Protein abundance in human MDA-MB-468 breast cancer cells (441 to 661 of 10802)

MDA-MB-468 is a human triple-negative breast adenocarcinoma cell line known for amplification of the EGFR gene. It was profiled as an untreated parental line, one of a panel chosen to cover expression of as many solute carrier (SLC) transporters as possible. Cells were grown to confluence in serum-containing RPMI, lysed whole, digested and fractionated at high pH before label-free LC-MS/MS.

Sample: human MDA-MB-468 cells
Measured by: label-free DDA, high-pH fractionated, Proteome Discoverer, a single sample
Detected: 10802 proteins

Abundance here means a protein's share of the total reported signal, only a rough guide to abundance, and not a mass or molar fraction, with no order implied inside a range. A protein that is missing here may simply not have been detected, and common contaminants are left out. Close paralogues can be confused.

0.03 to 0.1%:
ABCE1 ATP-binding cassette sub-family E member 1
ACADVL Very long-chain specific acyl-CoA dehydrogenase, mitochondrial
ACO2 Aconitate hydratase, mitochondrial
ACSL3 Fatty acid CoA ligase Acsl3
ACTA2 Actin, aortic smooth muscle
ADAR Double-stranded RNA-specific adenosine deaminase
ADH5 Alcohol dehydrogenase class-3
ADK Adenosine kinase
AFG3L2 Mitochondrial inner membrane m-AAA protease component AFG3L2
AIFM1 Apoptosis-inducing factor 1, mitochondrial
AIMP2 Aminoacyl tRNA synthase complex-interacting multifunctional protein 2
AK4 Adenylate kinase 4, mitochondrial
AKR1B1 Aldo-keto reductase family 1 member B1
AKR1C2 Aldo-keto reductase family 1 member C2
ALDOC Fructose-bisphosphate aldolase C
ALYREF THO complex subunit 4
ANXA4 Annexin A4
ANXA6 Annexin A6
AP2A1 AP-2 complex subunit alpha-1
ARCN1 Coatomer subunit delta
ARF3 ADP-ribosylation factor 3
ARPC1B Actin-related protein 2/3 complex subunit 1B
ASCC3 Activating signal cointegrator 1 complex subunit 3
ASNS Asparagine synthetase [glutamine-hydrolyzing]
ATP1B1 Sodium/potassium-transporting ATPase subunit beta-1
ATP5F1C ATP synthase F(1) complex subunit gamma, mitochondrial
ATP5PB ATP synthase peripheral stalk subunit b, mitochondrial
ATP5PO ATP synthase peripheral stalk subunit OSCP, mitochondrial
BANF1 Barrier-to-autointegration factor
BPNT1 3'(2'),5'-bisphosphate nucleotidase 1
BUB3 Mitotic checkpoint protein BUB3
BZW2 eIF5-mimic protein 1
C21orf33 Glutamine amidotransferase-like class 1 domain-containing protein 3B, mitochondrial
CALD1 Caldesmon
CALM3 Calmodulin-3
CBR1 Carbonyl reductase [NADPH] 1
CBS Cystathionine beta-synthase-like protein
CD59 CD59 glycoprotein
CDK1 Cyclin-dependent kinase 1
CDV3 Protein CDV3 homolog
CHCHD3 MICOS complex subunit MIC19
CHMP4B Charged multivesicular body protein 4b
CHORDC1 Cysteine and histidine-rich domain-containing protein 1
CKAP4 Cytoskeleton-associated protein 4
CLIC4 Chloride intracellular channel protein 4
CNDP2 Cytosolic non-specific dipeptidase
CNN3 Calponin-3
COMT Catechol O-methyltransferase
COPG1 Coatomer subunit gamma-1
COTL1 Coactosin-like protein
CS Citrate synthase, mitochondrial
CSRP1 Cysteine and glycine-rich protein 1
DCTN1 Dynactin subunit 1
DLD Dihydrolipoyl dehydrogenase, mitochondrial
DNAJB1 DnaJ homolog subfamily B member 1
DNM2 Dynamin-2
ECHS1 Enoyl-CoA hydratase, mitochondrial
EEF1B2 Elongation factor 1-beta
EIF2S1 Eukaryotic translation initiation factor 2 subunit 1
EIF2S2 Eukaryotic translation initiation factor 2 subunit 2
EIF3D Eukaryotic translation initiation factor 3 subunit D
EIF3E Eukaryotic translation initiation factor 3 subunit E
EIF3L Eukaryotic translation initiation factor 3 subunit L
EIF5 Eukaryotic translation initiation factor 5
ELAVL1 ELAV-like protein 1
EML4 Echinoderm microtubule-associated protein-like 4
ERP29 Endoplasmic reticulum resident protein 29
ERP44 Endoplasmic reticulum resident protein 44
ETF1 Eukaryotic peptide chain release factor subunit 1
ETFA Electron transfer flavoprotein subunit alpha, mitochondrial
ETFB Electron transfer flavoprotein subunit beta
FARSB Phenylalanine--tRNA ligase beta subunit
FDPS Farnesyl pyrophosphate synthase
FHL2 Four and a half LIM domains protein 2
FLII Protein flightless-1 homolog
GGCT Gamma-glutamylcyclotransferase
GLG1 Golgi apparatus protein 1
GLO1 Lactoylglutathione lyase
GMDS GDP-mannose 4,6 dehydratase
GOLGB1 Golgin subfamily B member 1
GRHPR Glyoxylate reductase/hydroxypyruvate reductase
GSR Glutathione reductase, mitochondrial
GSTK1 Glutathione S-transferase kappa 1
HCFC1 Host cell factor 1
HDGF Hepatoma-derived growth factor
HK1 Hexokinase-1
HNRNPH3 Heterogeneous nuclear ribonucleoprotein H3
HSD17B12 Very-long-chain 3-oxoacyl-CoA reductase
IPO7 Importin-7
ISYNA1 Inositol-3-phosphate synthase 1
JUP Junction plakoglobin
KHDRBS1 KH domain-containing, RNA-binding, signal transduction-associated protein 1
KHSRP Far upstream element-binding protein 2
LAP3 Cytosol aminopeptidase
LARP1 La-related protein 1
LASP1 LIM and SH3 domain protein 1
LIMA1 LIM domain and actin-binding protein 1
LMAN1 Protein ERGIC-53
MAPRE1 Microtubule-associated protein RP/EB family member 1
MCM5 DNA replication licensing factor MCM5
MIF Macrophage migration inhibitory factor
MSH2 DNA mismatch repair protein Msh2
MSH6 DNA mismatch repair protein Msh6
MVP Major vault protein
MYL12B Myosin regulatory light chain 12B
MYL6 Myosin light polypeptide 6
MYO1C Unconventional myosin-Ic
NAA15 N-alpha-acetyltransferase 15, NatA auxiliary subunit
NACA Nascent polypeptide-associated complex subunit alpha, muscle-specific form
NANS N-acetylneuraminate-9-phosphate synthase
NASP Nuclear autoantigenic sperm protein
NAT10 RNA cytidine acetyltransferase
NDUFS1 NADH-ubiquinone oxidoreductase 75 kDa subunit, mitochondrial
NIPSNAP2 Protein NipSnap homolog 2
NME1 Nucleoside diphosphate kinase A
NOL6 Nucleolar protein 6
NOP56 Nucleolar protein 56
NOP58 Nucleolar protein 58
NSDHL Sterol-4-alpha-carboxylate 3-dehydrogenase, decarboxylating
NSFL1C NSFL1 cofactor p47
NSUN2 RNA cytosine C(5)-methyltransferase NSUN2
NUP155 Nuclear pore complex protein Nup155
NUP93 Nuclear pore complex protein Nup93
OXCT1 Succinyl-CoA:3-ketoacid coenzyme A transferase 1, mitochondrial
PADI2 Protein-arginine deiminase type-2
PAFAH1B1 Platelet-activating factor acetylhydrolase IB subunit beta
PAFAH1B3 Platelet-activating factor acetylhydrolase IB subunit alpha1
PC Pyruvate carboxylase, mitochondrial
PCBP2 Poly(rC)-binding protein 2
PDHA1 Pyruvate dehydrogenase E1 component subunit alpha, somatic form, mitochondrial
PDLIM5 PDZ and LIM domain protein 5
PFKL ATP-dependent 6-phosphofructokinase, liver type
PGLS 6-phosphogluconolactonase
PGM2 Phosphopentomutase
PHB1 Prohibitin 1
PITPNB Phosphatidylinositol transfer protein beta isoform
POLR2A DNA-directed RNA polymerase II subunit RPB1
POR NADPH--cytochrome P450 reductase
PRDX3 Thioredoxin-dependent peroxide reductase, mitochondrial
PRDX4 Peroxiredoxin-4
PREP Prolyl endopeptidase
PRKAR1A cAMP-dependent protein kinase type I-alpha regulatory subunit
PRRC2C Protein PRRC2C
PSAP Prosaposin
PSMA1 Proteasome subunit alpha type-1
PSMA3 Proteasome subunit alpha type-3
PSMB1 Proteasome subunit beta type-1
PSMC1 26S proteasome regulatory subunit 4
PSMC4 26S proteasome regulatory subunit 6B
PSMC5 26S proteasome regulatory subunit 8
PSMD13 26S proteasome non-ATPase regulatory subunit 13
PSMD4 26S proteasome non-ATPase regulatory subunit 4
PSME2 Proteasome activator complex subunit 2
PUF60 Poly(U)-binding-splicing factor PUF60
RALY RNA-binding protein Raly
RANBP2 E3 SUMO-protein ligase RanBP2
RAVER1 Ribonucleoprotein PTB-binding 1
RBBP7 Histone-binding protein RBBP7
RBMX RNA-binding motif protein, X chromosome
RBP1 Retinol-binding protein 1
RNF213 E3 ubiquitin-protein ligase RNF213
RNPEP Aminopeptidase B
RPL14 Large ribosomal subunit protein eL14
RPL29 Large ribosomal subunit protein eL29
RPL34 Large ribosomal subunit protein eL34
RPL35 Large ribosomal subunit protein uL29
RPL38 Large ribosomal subunit protein eL38
RPS15 Small ribosomal subunit protein uS19
RPS24 Small ribosomal subunit protein eS24
RRM1 Ribonucleoside-diphosphate reductase large subunit
RSL1D1 Ribosomal L1 domain-containing protein 1
RUVBL1 RuvB-like 1
S100A14 Protein S100-A14
SCP2 Sterol carrier protein 2
SERPINB1 Leukocyte elastase inhibitor
SF3A1 Splicing factor 3A subunit 1
SLC25A24 Mitochondrial adenyl nucleotide antiporter SLC25A24
SLC3A2 Amino acid transporter heavy chain SLC3A2
SMC2 Structural maintenance of chromosomes protein 2
SMC3 Structural maintenance of chromosomes protein 3
SMC4 Structural maintenance of chromosomes protein 4
SMCHD1 Structural maintenance of chromosomes flexible hinge domain-containing protein 1
SNRNP70 U1 small nuclear ribonucleoprotein 70 kDa
SNRPD3 Small nuclear ribonucleoprotein Sm D3
SON Protein SON
SPTBN2 Spectrin beta chain, non-erythrocytic 2
SQOR Sulfide:quinone oxidoreductase, mitochondrial
SRI Sorcin
SRPRA Signal recognition particle receptor subunit alpha
SRSF3 Serine/arginine-rich splicing factor 3
SSRP1 FACT complex subunit SSRP1
STAU1 Double-stranded RNA-binding protein Staufen homolog 1
STOML2 Stomatin-like protein 2, mitochondrial
SUB1 Activated RNA polymerase II transcriptional coactivator p15
SUMF2 Inactive C-alpha-formylglycine-generating enzyme 2
SUPT16H FACT complex subunit SPT16
TACSTD2 Tumor-associated calcium signal transducer 2
TCERG1 Transcription elongation regulator 1
TES Testin
TFRC Transferrin receptor protein 1
THRAP3 Thyroid hormone receptor-associated protein 3
TJP2 Tight junction protein 2
TM9SF2 Transmembrane 9 superfamily member 2
TPD52L2 Tumor protein D54
TPT1 Translationally-controlled tumor protein
TRIM25 E3 ubiquitin/ISG15 ligase TRIM25
TRIM4 E3 ubiquitin-protein ligase TRIM4
TUBA1C Tubulin alpha-1C chain
TUBA4A Tubulin alpha-4A chain
TXLNA Alpha-taxilin
U2AF2 Splicing factor U2AF 65 kDa subunit
UBAP2L Ubiquitin-associated protein 2-like
UGGT1 UDP-glucose:glycoprotein glucosyltransferase 1
UQCRC1 Cytochrome b-c1 complex subunit 1, mitochondrial
UQCRC2 Cytochrome b-c1 complex subunit 2, mitochondrial
USO1 General vesicular transport factor p115
USP24 Ubiquitin carboxyl-terminal hydrolase 24
XRN2 5'-3' exoribonuclease 2
YBX1 Y-box-binding protein 1
ZC3HAV1 Zinc finger CCCH-type antiviral protein 1
ZNF185 Zinc finger protein 185